Schizosaccharomyces pombe lys3 – Saccharopine dehydrogenase [NAD(+), L-lysine-forming] [Q09694]

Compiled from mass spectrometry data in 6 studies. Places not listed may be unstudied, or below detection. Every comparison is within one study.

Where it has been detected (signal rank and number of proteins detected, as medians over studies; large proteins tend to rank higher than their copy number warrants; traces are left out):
  cultured cells  no. 140 of 1800 (4 studies, 120 to 200)

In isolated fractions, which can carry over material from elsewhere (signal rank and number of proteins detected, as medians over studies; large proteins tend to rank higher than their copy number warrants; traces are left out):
  cultured cells, culture medium  no. 220 of 2800 (1 study)

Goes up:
  phosphate starvation for 12 h vs phosphate-replete medium [culture medium of Schizosaccharomyces pombe cells grown in defined synthetic medium for 12 h]: 1.6-fold (n=3)

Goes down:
  phosphate-free medium for 8 h vs before starvation [Schizosaccharomyces pombe whole-cell lysates]: 1.3-fold
  phosphate-free medium for 12 h vs before starvation [Schizosaccharomyces pombe whole-cell lysates]: 1.5-fold
  phosphate-free medium for 24 h vs before starvation [Schizosaccharomyces pombe whole-cell lysates]: 1.7-fold